# DG 38:7

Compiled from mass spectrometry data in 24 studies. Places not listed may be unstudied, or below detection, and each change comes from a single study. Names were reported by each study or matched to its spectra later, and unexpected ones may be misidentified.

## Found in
liver (Mus musculus) | 4 studies
sciatic nerve (Mus musculus) | 3 studies
blood plasma (Homo sapiens) | 2 studies
blood serum (Homo sapiens) | 2 studies
Huh-7 Lok cells (Homo sapiens) | 2 studies
kidney (Mus musculus) | 2 studies
blood plasma (Mus musculus) | 2 studies
eggs (Aedes albopictus) | 1 study
Huh7 cells (Homo sapiens) | 1 study
skeletal muscle (Homo sapiens) | 1 study
muscle (Homo sapiens) | 1 study
retina (Mus musculus) | 1 study
dorsal root ganglion (Mus musculus) | 1 study
macrophages (Mus musculus) | 1 study
skeletal muscle (Mus musculus) | 1 study
epididymal adipose tissue (Mus musculus) | 1 study
inguinal adipose tissue (Mus musculus) | 1 study
perigonadal adipose tissue (Mus musculus) | 1 study
blood plasma (Rattus norvegicus) | 1 study
supraspinatus muscle (Rattus norvegicus) | 1 study
distal colon (Rattus norvegicus) | 1 study
intestinal neoplasm (Rattus norvegicus) | 1 study
blood serum (Rattus norvegicus) | 1 study

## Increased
db/db diabetic vs db/m control, in blood plasma of mice: 4.1× (n=5)
repeated closed-head impacts vs sham, 4 h after, in serum of adult male and female Sprague-Dawley rats: 2.3× (n=11)
fish oil vs no fish oil, both with AOM, in colon of rats: 6.7× (n=3)
fish oil vs no fish oil, without tumor, in distal colon of rats: 7.9× (n=3)
fish oil vs no fish oil, with tumor, in distal colon of rats: 18× (n=3)

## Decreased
tumor vs no tumor, without fish oil, in distal colon of rats: 7.5× (n=3)
aged (112 weeks) vs young (8 weeks), in liver of male C57BL/6J mice: 2.1× (n=5)